# P04940 Ig kappa chain V-VI region NQ2-17.4.1, Mus musculus

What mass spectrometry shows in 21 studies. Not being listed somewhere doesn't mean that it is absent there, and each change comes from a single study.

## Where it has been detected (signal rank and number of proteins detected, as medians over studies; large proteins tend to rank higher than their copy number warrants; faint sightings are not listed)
- blood serum; #180 of 600 (2 studies, 150 to 200)
- ascites; #300 of 1500 (2 studies, 160 to 430)
- blood plasma; #180 of 490 (5 studies, 74 to 220)
- cecal contents (microbial community with Mus musculus); #370 of 1800 (1 study)
- bronchoalveolar lavage fluid; #1000 of 1900 (2 studies, 470 to 1500)
- soleus muscle; #2500 of 4200 (1 study)
- kidney; #3800 of 6300 (2 studies, 3500 to 4200)
- liver; #4000 of 6400 (5 studies, 3600 to 5200)
- B cells; #4000 of 6000 (1 study)

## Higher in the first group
- Candida albicans infection vs naive, in wild-type mice — blood plasma of C57BL/6J wild-type mice — 2.1× (n=6)
- yeast infection (72 h) vs naive, in wild-type mice — blood plasma of 8-week-old C57BL/6J wild-type mice — 2.1× (n=6)
- COX10 knockout vs wild type — gastrocnemius muscle of adult male mice — 2.8× (n=3)

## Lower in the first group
- activated vs naive — primary B cells from mouse lymph nodes — 2.1× (n=3)
- anti-IgM + anti-CD40 (40 h) vs naive — B cells purified from lymph nodes of adult C57BL/6 mice — 1.9× (n=3)
- anti-IgM + anti-CD40 + IL-4 (40 h) vs naive — B cells purified from lymph nodes of adult C57BL/6 mice — 4.4× (n=3)
- anti-IgM + IL-4 (40 h) vs naive — B cells purified from lymph nodes of adult C57BL/6 mice — 2.6× (n=3)
- sepsis-associated acute kidney injury vs sepsis without kidney injury, both 24 h after LPS — kidney of adult male C57BL/6 mice — 1.7× (n=6)